Title: Saccharomyces cerevisiae Proteasome subunit alpha type-6 (PRE5)

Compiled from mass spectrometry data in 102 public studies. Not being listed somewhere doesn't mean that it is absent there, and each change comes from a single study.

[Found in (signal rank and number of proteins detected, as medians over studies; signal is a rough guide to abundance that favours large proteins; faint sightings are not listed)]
- meiotic cells: rank 360 of 2600 (1 study)
- cultured cells: rank 470 of 2800 (92 studies, middle half 400 to 560)
- colonies: rank 690 of 2500 (1 study)

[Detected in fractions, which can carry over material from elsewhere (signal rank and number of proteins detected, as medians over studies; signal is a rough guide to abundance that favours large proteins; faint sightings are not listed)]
- cultured cells, cytosol: rank 440 of 2600 (1 study)
- cultured cells, insoluble fraction: rank 510 of 3000 (2 studies, 400 to 610)
- cultured cells, soluble fraction: rank 540 of 2700 (2 studies, 470 to 610)
- cultured cells, nucleus: rank 660 of 3300 (1 study)
- cultured cells, ribosomes: rank 530 of 1900 (1 study)
- cultured cells, 1,000 g pellet: rank 900 of 3900 (1 study)
- cultured cells, mitochondria: rank 850 of 3300 (2 studies, 760 to 930)
- cultured cells, 78,000 g pellet: rank 830 of 2800 (1 study)
- cultured cells, 24,000 g pellet: rank 1000 of 3400 (1 study)
- cultured cells, 3,000 g pellet: rank 1100 of 3900 (1 study)
- cultured cells, 12,000 g pellet: rank 1100 of 3600 (1 study)
- cultured cells, 6,000 g pellet: rank 1200 of 4000 (1 study)

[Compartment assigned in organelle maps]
- proteasome: yeast cells
- proteasome catalytic subunit: yeast cells

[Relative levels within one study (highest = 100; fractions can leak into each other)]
- fractions of cultured cells: whole 100, crude membranes 39, carbonate-washed membranes 23, ER membranes, Rtn1 immunoisolation 16
- fractions of cultured cells: cytosol 100, 1,000 g pellet 56, 3,000 g pellet 47, 6,000 g pellet 39, down to 12,000 g pellet 30

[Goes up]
- Saccharomyces cerevisiae chemostat cultures at dilution rate 0.2 per hour; nitrogen limitation (C/N 30) vs carbon limitation: 1.8× (n=2)
- Saccharomyces cerevisiae chemostat cultures at dilution rate 0.2 per hour; nitrogen limitation (C/N 50) vs carbon limitation: 2.4× (n=2)
- Saccharomyces cerevisiae chemostat cultures at dilution rate 0.2 per hour; nitrogen limitation (C/N 115) vs carbon limitation: 3.1× (n=2)
- Saccharomyces cerevisiae cells; 42 °C for 60 min vs 25 °C, Hsf1-depleted Msn2/4-deleted cells: 1.9× (n=3)
- Saccharomyces cerevisiae cells; 37 °C for 60 min vs 25 °C, Hsf1-depleted Msn2/4-deleted cells: 2.3× (n=3)
- Saccharomyces cerevisiae cells; Hsf1 depletion with Msn2/Msn4 deletion vs wild type, at 37 °C for 60 min: 2.4× (n=3)
- diploid SK1 budding yeast cells; 10 h vs 0 h in sporulation medium: 1.7× (n=3)
- clarified lysate of Saccharomyces cerevisiae BY4742 cells from log-phase culture; desiccated and rehydrated soluble fraction vs total lysate: 1.6× (n=3)
- haploid Saccharomyces cerevisiae cells grown in SCD medium; prior heat shock vs no heat shock, 1 h glucose starvation: 2.4× (n=4)
- haploid Saccharomyces cerevisiae cells grown in SCD medium; prior heat shock vs no heat shock, 20 h glucose starvation: 1.9× (n=4)
- haploid Saccharomyces cerevisiae cells grown in SCD medium; prior heat shock vs no heat shock, 1 h glucose starvation with antimycin A: 1.7× (n=4)

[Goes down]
- sucrose gradient fractions of formaldehyde-crosslinked cytoplasmic extracts from Saccharomyces cerevisiae BY4741 cells; 0.45 mM H2O2 (15 min) vs untreated, monosome fraction: 1.7× (n=4)

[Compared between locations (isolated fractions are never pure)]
- Saccharomyces cerevisiae cells expressing Elo3 bait grown in SCD complete medium; Elo3-isolated ER membranes vs whole cell lysate: 2.6× lower (n=3)
- Saccharomyces cerevisiae cells expressing Rtn1 bait grown in SCD complete medium; Rtn1-isolated ER membranes vs whole cell lysate: 2.4× lower (n=3)

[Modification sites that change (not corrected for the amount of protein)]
- S14 phosphorylation (P40302): Saccharomyces cerevisiae cells grown in synthetic dextrose complete medium; rapamycin for 1 h vs untreated, in npr1 deletion cells: 1.5× lower (n=3)
- S14 phosphorylation (P40302): Saccharomyces cerevisiae wild-type cells grown in synthetic dextrose complete medium; nitrogen starvation vs exponential growth, wild type: 2× lower (n=6)
- T12 phosphorylation (P40302): Saccharomyces cerevisiae wild-type cells grown in synthetic dextrose complete medium; nitrogen starvation vs exponential growth, wild type: 1.5× lower (n=6)